Probable metabolite transport protein YDR387C (YDR387C), Saccharomyces cerevisiae

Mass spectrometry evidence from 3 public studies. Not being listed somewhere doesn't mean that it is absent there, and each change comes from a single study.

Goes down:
• 37 °C vs 23 °C in wild type — mitochondria isolated from Saccharomyces cerevisiae YPH499 cells — 2.1-fold (n=4)

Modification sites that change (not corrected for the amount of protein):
• S273 phosphorylation (Q04162): rapamycin for 1 h vs untreated, in npr1 deletion cells — Saccharomyces cerevisiae cells grown in synthetic dextrose complete medium — 4.1-fold higher (n=3)
• S296 phosphorylation (Q04162): rapamycin for 1 h vs untreated, in npr1 deletion cells — Saccharomyces cerevisiae cells grown in synthetic dextrose complete medium — 2.1-fold higher (n=3)
• S296 phosphorylation (Q04162): nitrogen starvation vs exponential growth, wild type — Saccharomyces cerevisiae wild-type cells grown in synthetic dextrose complete medium — 2-fold higher (n=6)
• S304 phosphorylation (Q04162): nitrogen starvation vs exponential growth, wild type — Saccharomyces cerevisiae wild-type cells grown in synthetic dextrose complete medium — 2.9-fold lower (n=6)